Oryza sativa PAA1 – Proteasome subunit alpha type-6

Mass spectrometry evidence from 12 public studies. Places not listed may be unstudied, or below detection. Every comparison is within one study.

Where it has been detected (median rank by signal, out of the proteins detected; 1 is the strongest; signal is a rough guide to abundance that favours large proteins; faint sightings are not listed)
- shoot [rank 240 of 4300 (1 study)]
- seedling [rank 250 of 4200 (1 study)]
- shoot (Oryza sativa with Rhizoctonia solani) [rank 260 of 4300 (1 study)]
- seed [rank 330 of 6000 (1 study)]
- leaf (Oryza sativa with Magnaporthe oryzae) [rank 260 of 2300 (1 study)]
- cultured cells [rank 240 of 1900 (1 study)]
- anther [rank 360 of 1700 (1 study)]
- leaf [rank 730 of 6200 (7 studies, 210 to 1100)]

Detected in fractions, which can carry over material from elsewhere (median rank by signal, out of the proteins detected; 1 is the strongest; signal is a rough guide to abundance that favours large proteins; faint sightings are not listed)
- leaf sheath, plasma membrane [rank 240 of 1900 (1 study)]
- shoot, extracellular vesicles (Oryza sativa with Rhizoctonia solani) [rank 780 of 3300 (1 study)]
- shoot, extracellular vesicles [rank 1000 of 3900 (1 study)]